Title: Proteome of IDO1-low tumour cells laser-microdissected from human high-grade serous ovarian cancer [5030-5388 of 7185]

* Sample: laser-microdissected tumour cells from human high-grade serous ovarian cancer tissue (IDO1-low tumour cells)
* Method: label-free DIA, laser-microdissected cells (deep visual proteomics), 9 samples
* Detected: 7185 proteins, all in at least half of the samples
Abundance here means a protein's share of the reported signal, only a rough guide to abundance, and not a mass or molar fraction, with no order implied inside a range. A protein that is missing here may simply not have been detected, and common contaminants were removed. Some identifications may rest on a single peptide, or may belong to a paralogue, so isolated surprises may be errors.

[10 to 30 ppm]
gene	description
ABCB8	Mitochondrial potassium channel ATP-binding subunit
ACBD5	Acyl-CoA-binding domain-containing protein 5
ACD	Adrenocortical dysplasia protein homolog
ACSM3	Acyl-coenzyme A synthetase ACSM3, mitochondrial
ADGRE5	Adhesion G protein-coupled receptor E5
ADGRG1	Adhesion G-protein coupled receptor G1
ADGRL2	Adhesion G protein-coupled receptor L2
AFTPH	Aftiphilin
AIF1	Allograft inflammatory factor 1
AIFM2	Ferroptosis suppressor protein 1
AKAP1	A-kinase anchor protein 1, mitochondrial
ALG10B	Dol-P-Glc:Glc(2)Man(9)GlcNAc(2)-PP-Dol alpha-1,2-glucosyltransferase
AMPD3	AMP deaminase 3
ANAPC2	Anaphase-promoting complex subunit 2
ANO10	Anoctamin-10
APAF1	Apoptotic protease-activating factor 1
ARHGAP12	Rho GTPase-activating protein 12
ARHGAP21	Rho GTPase-activating protein 21
ARHGAP26	Rho GTPase-activating protein 26
ARHGAP39	Rho GTPase-activating protein 39
ARHGAP8	Rho GTPase-activating protein 8
ARIH2	E3 ubiquitin-protein ligase ARIH2
ATAD2B	ATPase family AAA domain-containing protein 2B
ATF2	Cyclic AMP-dependent transcription factor ATF-2
ATG5	Autophagy protein 5
ATL1	Atlastin-1
ATP2C1	Calcium-transporting ATPase type 2C member 1
ATP6V1D	V-type proton ATPase subunit D
B4GALT5	Beta-1,4-galactosyltransferase 5
BABAM1	BRISC and BRCA1-A complex member 1
BANP	Protein BANP
BCAP29	B-cell receptor-associated protein 29
BET1L	BET1-like protein
BIRC2	Baculoviral IAP repeat-containing protein 2
BMP2K	BMP-2-inducible protein kinase
BORCS7	BLOC-1-related complex subunit 7
BRD1	Bromodomain-containing protein 1
BRMS1L	Breast cancer metastasis-suppressor 1-like protein
C1S	Complement C1s subcomponent
C5orf24	UPF0461 protein C5orf24
C6orf132	Uncharacterized protein C6orf132
CABLES1	CDK5 and ABL1 enzyme substrate 1
CADM4	Cell adhesion molecule 4
CAND2	Cullin-associated NEDD8-dissociated protein 2
CAPNS2	Calpain small subunit 2
CBX2	Chromobox protein homolog 2
CCDC174	Coiled-coil domain-containing protein 174
CCDC186	Coiled-coil domain-containing protein 186
CCDC25	Coiled-coil domain-containing protein 25
CCNB1	G2/mitotic-specific cyclin-B1
CCNH	Cyclin-H
CCNT1	Cyclin-T1
CD46	Membrane cofactor protein
CDK18	Cyclin-dependent kinase 18
CDK6	Cyclin-dependent kinase 6
CELSR1	Cadherin EGF LAG seven-pass G-type receptor 1
CEP250	Centrosome-associated protein CEP250
CFAP91	Cilia- and flagella-associated protein 91
CHUK	Inhibitor of nuclear factor kappa-B kinase subunit alpha
CKM	Creatine kinase M-type
CLGN	Calmegin
CNNM4	Metal transporter CNNM4
CNOT11	CCR4-NOT transcription complex subunit 11
CNOT4	CCR4-NOT transcription complex subunit 4
COL5A1	Collagen alpha-1(V) chain
COMMD9	COMM domain-containing protein 9
COPRS	Coordinator of PRMT5 and differentiation stimulator
CORO2A	Coronin-2A
CRELD1	Protein disulfide isomerase CRELD1
CST4	Cystatin-S
CUL9	Cullin-9
CWF19L2	CWF19-like protein 2
DCAF16	DDB1- and CUL4-associated factor 16
DCDC2	Doublecortin domain-containing protein 2
DCP1B	mRNA-decapping enzyme 1B
DDX59	Probable ATP-dependent RNA helicase DDX59
DENND4C	DENN domain-containing protein 4C
DHRS1	Dehydrogenase/reductase SDR family member 1
DNAJA4	DnaJ homolog subfamily A member 4
DNAJB12	DnaJ homolog subfamily B member 12
DNAJB5	DnaJ homolog subfamily B member 5
DOLPP1	Dolichyldiphosphatase 1
DOP1B	Protein DOP1B
DPH5	Diphthine methyl ester synthase
DSN1	Kinetochore-associated protein DSN1 homolog
ECE1	Endothelin-converting enzyme 1
ECI2	Enoyl-CoA delta isomerase 2
EPB41L5	Band 4.1-like protein 5
EPHB4	Ephrin type-B receptor 4
ERCC3	General transcription and DNA repair factor IIH helicase/translocase subunit XPB
ERCC5	DNA excision repair protein ERCC-5
ESPN	Espin
EXOSC3	Exosome complex component RRP40
FAM171A2	Protein FAM171A2
FASTKD2	FAST kinase domain-containing protein 2, mitochondrial
FBXL20	F-box/LRR-repeat protein 20
FBXO2	F-box only protein 2
FBXO38	F-box only protein 38
FBXW11	F-box/WD repeat-containing protein 11
FCGR1A	High affinity immunoglobulin gamma Fc receptor I
FCHSD1	F-BAR and double SH3 domains protein 1
FES	Tyrosine-protein kinase Fes/Fps
FHOD1	FH1/FH2 domain-containing protein 1
FKBP15	FK506-binding protein 15
FNBP1	Formin-binding protein 1
FNDC3B	Fibronectin type III domain-containing protein 3B
FNTB	Protein farnesyltransferase subunit beta
FTSJ1	tRNA (cytidine(32)/guanosine(34)-2'-O)-methyltransferase
GALC	Galactocerebrosidase
GALNT4	Polypeptide N-acetylgalactosaminyltransferase 4
GATC	Glutamyl-tRNA(Gln) amidotransferase subunit C, mitochondrial
GEMIN8	Gem-associated protein 8
GGA2	ADP-ribosylation factor-binding protein GGA2
GINS1	DNA replication complex GINS protein PSF1
GLA	Alpha-galactosidase A
GMEB1	Glucocorticoid modulatory element-binding protein 1
GNB1L	Guanine nucleotide-binding protein subunit beta-like protein 1
GNPAT	Dihydroxyacetone phosphate acyltransferase
GNPNAT1	Glucosamine 6-phosphate N-acetyltransferase
GPT	Alanine aminotransferase 1
GTPBP6	Putative GTP-binding protein 6
HCCS	Holocytochrome c-type synthase
HDDC3	Guanosine-3',5'-bis(diphosphate) 3'-pyrophosphohydrolase MESH1
HIRIP3	HIRA-interacting protein 3
HLA-DPA1	HLA class II histocompatibility antigen, DP alpha 1 chain
HLA-E	HLA class I histocompatibility antigen, alpha chain E
HOXB4	Homeobox protein Hox-B4
HPDL	4-hydroxyphenylpyruvate dioxygenase-like protein
IFIH1	Interferon-induced helicase C domain-containing protein 1
IFT88	Intraflagellar transport protein 88 homolog
IGSF9	Protein turtle homolog A
IL1RAP	Interleukin-1 receptor accessory protein
INO80C	INO80 complex subunit C
INTS14	Integrator complex subunit 14
IRAK1	Interleukin-1 receptor-associated kinase 1
IRF6	Interferon regulatory factor 6
ITFG2	KICSTOR complex protein ITFG2
ITGAM	Integrin alpha-M
ITM2B	Integral membrane protein 2B
ITPR2	Inositol 1,4,5-trisphosphate-gated calcium channel ITPR2
KANK2	KN motif and ankyrin repeat domain-containing protein 2
KANSL3	KAT8 regulatory NSL complex subunit 3
KAT2A	Histone acetyltransferase KAT2A
KBTBD2	Kelch repeat and BTB domain-containing protein 2
KCTD18	BTB/POZ domain-containing protein KCTD18
KDM6A	Lysine-specific demethylase 6A
KIF20A	Kinesin-like protein KIF20A
KIF22	Kinesin-like protein KIF22
KIF3A	Kinesin-like protein KIF3A
KLHL13	Kelch-like protein 13
KLK6	Kallikrein-6
KMT2A	Histone-lysine N-methyltransferase 2A
KMT2B	Histone-lysine N-methyltransferase 2B
KMT2C	Histone-lysine N-methyltransferase 2C
KNTC1	Kinetochore-associated protein 1
LDHAL6B	L-lactate dehydrogenase A-like 6B
LDLRAP1	Low density lipoprotein receptor adapter protein 1
LENG1	Leukocyte receptor cluster member 1
LETMD1	LETM1 domain-containing protein 1
LIMD1	LIM domain-containing protein 1
LPCAT2	Lysophosphatidylcholine acyltransferase 2
LPIN2	Phosphatidate phosphatase LPIN2
LRP10	Low-density lipoprotein receptor-related protein 10
LRRC41	Leucine-rich repeat-containing protein 41
LTV1	Protein LTV1 homolog
LZTS2	Leucine zipper putative tumor suppressor 2
MAN2A1	Alpha-mannosidase 2
MAN2A2	Alpha-mannosidase 2x
MAN2B2	Epididymis-specific alpha-mannosidase
MAP3K2	Mitogen-activated protein kinase kinase kinase 2
MARCHF5	E3 ubiquitin-protein ligase MARCHF5
MAT1A	S-adenosylmethionine synthase isoform type-1
MAU2	MAU2 chromatid cohesion factor homolog
MBD4	Methyl-CpG-binding domain protein 4
MED21	Mediator of RNA polymerase II transcription subunit 21
MEF2D	Myocyte-specific enhancer factor 2D
METTL17	Ribosome assembly protein METTL17, mitochondrial
MICAL1	[F-actin]-monooxygenase MICAL1
MICALL1	MICAL-like protein 1
MID1	E3 ubiquitin-protein ligase Midline-1
MIEF1	Mitochondrial dynamics protein MIEF1
MIGA1	Mitoguardin 1
MKRN2	E3 ubiquitin-protein ligase makorin-2
MMAA	Methylmalonic aciduria type A protein, mitochondrial
MORC3	MORC family CW-type zinc finger protein 3
MPC2	Mitochondrial pyruvate carrier 2
MPHOSPH6	M-phase phosphoprotein 6
MPO	Myeloperoxidase
MRPS21	Small ribosomal subunit protein bS21m
MRPS25	Small ribosomal subunit protein mS25
MSL2	E3 ubiquitin-protein ligase MSL2
MSTO1	Protein misato homolog 1
MTG1	Mitochondrial ribosome-associated GTPase 1
MTHFR	Methylenetetrahydrofolate reductase (NADPH)
MTMR9	Myotubularin-related protein 9
MXRA5	Matrix-remodeling-associated protein 5
MYO10	Unconventional myosin-X
MYO1F	Unconventional myosin-If
NAA35	N-alpha-acetyltransferase 35, NatC auxiliary subunit
NCAPH	Condensin complex subunit 2
NDUFA3	NADH dehydrogenase [ubiquinone] 1 alpha subcomplex subunit 3
NDUFAB1	Acyl carrier protein, mitochondrial
NFYC	Nuclear transcription factor Y subunit gamma
NIBAN1	Protein Niban 1
NKTR	NK-tumor recognition protein
NOL12	Nucleolar protein 12
NRP2	Neuropilin-2
NSMCE1	Non-structural maintenance of chromosomes element 1 homolog
ODF2	Outer dense fiber protein 2
OPA3	Optic atrophy 3 protein
OXSM	3-oxoacyl-[acyl-carrier-protein] synthase, mitochondrial
PADI2	Protein-arginine deiminase type-2
PAN2	PAN2-PAN3 deadenylation complex catalytic subunit PAN2
PAPOLG	Poly(A) polymerase gamma
PAPSS2	Bifunctional 3'-phosphoadenosine 5'-phosphosulfate synthase 2
PARL	Presenilin-associated rhomboid-like protein, mitochondrial
PATZ1	POZ-, AT hook-, and zinc finger-containing protein 1
PBLD	Phenazine biosynthesis-like domain-containing protein
PCDH1	Protocadherin-1
PCYT1B	Choline-phosphate cytidylyltransferase B
PDCL	Phosducin-like protein
PDSS2	All trans-polyprenyl-diphosphate synthase PDSS2
PDZD11	PDZ domain-containing protein 11
PEX10	Peroxisome biogenesis factor 10
PGLYRP2	N-acetylmuramoyl-L-alanine amidase
PGR	Progesterone receptor
PHACTR4	Phosphatase and actin regulator 4
PISD	Phosphatidylserine decarboxylase proenzyme, mitochondrial
PLCD1	1-phosphatidylinositol 4,5-bisphosphate phosphodiesterase delta-1
PLK1	Serine/threonine-protein kinase PLK1
POLR2J/POLR2J2/POLR2J3	DNA-directed RNA polymerase II subunit RPB11-a
POP7	Ribonuclease P protein subunit p20
PPFIBP2	Liprin-beta-2
PPP1R16A	Protein phosphatase 1 regulatory subunit 16A
PRC1	Protein regulator of cytokinesis 1
PRMT2	Protein arginine N-methyltransferase 2
PRPF18	Pre-mRNA-splicing factor 18
PRR12	Proline-rich protein 12
PRR36	Proline-rich protein 36
PTCD1	Pentatricopeptide repeat-containing protein 1, mitochondrial
PTPRD	Receptor-type tyrosine-protein phosphatase delta
PTPRG	Receptor-type tyrosine-protein phosphatase gamma
PUM2	Pumilio homolog 2
RAB33B	Ras-related protein Rab-33B
RABEPK	Rab9 effector protein with kelch motifs
RARS2	Probable arginine--tRNA ligase, mitochondrial
RBPJ	Recombining binding protein suppressor of hairless
RCOR3	REST corepressor 3
RDH10	Retinol dehydrogenase 10
RERE	Arginine-glutamic acid dipeptide repeats protein
RETREG3	Reticulophagy regulator 3
RHBDD2	Rhomboid domain-containing protein 2
RMND5A	E3 ubiquitin-protein transferase RMND5A
RNF123	E3 ubiquitin-protein ligase RNF123
RNF220	E3 ubiquitin-protein ligase RNF220
RP9	Retinitis pigmentosa 9 protein
RPS6KA4	Ribosomal protein S6 kinase alpha-4
RPS6KA5	Ribosomal protein S6 kinase alpha-5
RPS6KB1	Ribosomal protein S6 kinase beta-1
RRAS2	Ras-related protein R-Ras2
RRP7A	Ribosomal RNA-processing protein 7 homolog A
RWDD4	RWD domain-containing protein 4
SAAL1	Protein SAAL1
SAMD9	Sterile alpha motif domain-containing protein 9
SAMD9L	Sterile alpha motif domain-containing protein 9-like
SARG	Specifically androgen-regulated gene protein
SCAMP1	Secretory carrier-associated membrane protein 1
SCML2	Sex comb on midleg-like protein 2
SCOC	Short coiled-coil protein
SDF4	45 kDa calcium-binding protein
SDHAF4	Succinate dehydrogenase assembly factor 4, mitochondrial
SDR39U1	Epimerase family protein SDR39U1
SELENOM	Selenoprotein M
SENP7	Sentrin-specific protease 7
SERPINA10	Protein Z-dependent protease inhibitor
SERPINF2	Alpha-2-antiplasmin
SETMAR	Histone-lysine N-methyltransferase SETMAR
SETX	Probable helicase senataxin
SGF29	SAGA-associated factor 29
SH2D4A	SH2 domain-containing protein 4A
SH3BP4	SH3 domain-binding protein 4
SIGLEC1	Sialoadhesin
SIRT6	NAD-dependent protein deacylase sirtuin-6
SLC1A4	Neutral amino acid transporter A
SLC25A46	Mitochondrial outer membrane protein SLC25A46
SMG1	Serine/threonine-protein kinase SMG1
SNAPIN	SNARE-associated protein Snapin
SOX18	Transcription factor SOX-18
SP1	Transcription factor Sp1
SP110	Sp110 nuclear body protein
SPPL2A	Signal peptide peptidase-like 2A
SRGAP2	SLIT-ROBO Rho GTPase-activating protein 2
SRPK1	SRSF protein kinase 1
STEEP1	STING ER exit protein
SYNJ2BP	Synaptojanin-2-binding protein
TAF1	Transcription initiation factor TFIID subunit 1
TAOK1	Serine/threonine-protein kinase TAO1
TAPBPL	Tapasin-related protein
TARBP2	RISC-loading complex subunit TARBP2
TBC1D10A	TBC1 domain family member 10A
TBC1D13	TBC1 domain family member 13
TBP	TATA-box-binding protein
TCF7	Transcription factor 7
TFB1M	Dimethyladenosine transferase 1, mitochondrial
TGFBRAP1	Transforming growth factor-beta receptor-associated protein 1
TGS1	Trimethylguanosine synthase
THOC7	THO complex subunit 7
TLK1	Serine/threonine-protein kinase tousled-like 1
TM9SF1	Transmembrane 9 superfamily member 1
TMCO4	Transmembrane and coiled-coil domain-containing protein 4
TMEM177	Transmembrane protein 177
TMEM223	Transmembrane protein 223
TMEM63B	Mechanosensitive cation channel TMEM63B
TMEM87B	Transmembrane protein 87B
TMPPE	Transmembrane protein with metallophosphoesterase domain
TOM1L2	TOM1-like protein 2
TOR1B	Torsin-1B
TOR4A	Torsin-4A
TPRN	Taperin
TRIM22	E3 ubiquitin-protein ligase TRIM22
TRPS1	Zinc finger transcription factor Trps1
TRPT1	tRNA 2'-phosphotransferase 1
TSC22D4	TSC22 domain family protein 4
TSEN2	tRNA-splicing endonuclease subunit Sen2
TSPAN14	Tetraspanin-14
TSPYL1	Testis-specific Y-encoded-like protein 1
TTC19	Tetratricopeptide repeat protein 19, mitochondrial
TTC38	Tetratricopeptide repeat protein 38
TTC39B	Tetratricopeptide repeat protein 39B
TTC5	Tetratricopeptide repeat protein 5
TUBB4A	Tubulin beta-4A chain
TXNDC9	Thioredoxin domain-containing protein 9
TXNL4A	Thioredoxin-like protein 4A
UBAC1	Ubiquitin-associated domain-containing protein 1
UBE2V1	Ubiquitin-conjugating enzyme E2 variant 1
UBL7	Ubiquitin-like protein 7
UBN2	Ubinuclein-2
UBR1	E3 ubiquitin-protein ligase UBR1
UBTD1	Ubiquitin domain-containing protein 1
USP34	Ubiquitin carboxyl-terminal hydrolase 34
USP40	Ubiquitin carboxyl-terminal hydrolase 40
UVRAG	UV radiation resistance-associated gene protein
VGLL4	Transcription cofactor vestigial-like protein 4
VILL	Villin-like protein
WASHC2C	WASH complex subunit 2C
WBP4	WW domain-binding protein 4
WDFY4	WD repeat- and FYVE domain-containing protein 4
WDR54	WD repeat-containing protein 54
WDR83	WD repeat domain-containing protein 83
YEATS2	YEATS domain-containing protein 2
YTHDC2	3'-5' RNA helicase YTHDC2
ZCCHC17	Zinc finger CCHC domain-containing protein 17
ZKSCAN1	Zinc finger protein with KRAB and SCAN domains 1
ZNF280C	Zinc finger protein 280C
ZNF292	Zinc finger protein 292
ZNF446	Zinc finger protein 446
ZNF593	Zinc finger protein 593
ZNF608	Zinc finger protein 608
ZNHIT2	Zinc finger HIT domain-containing protein 2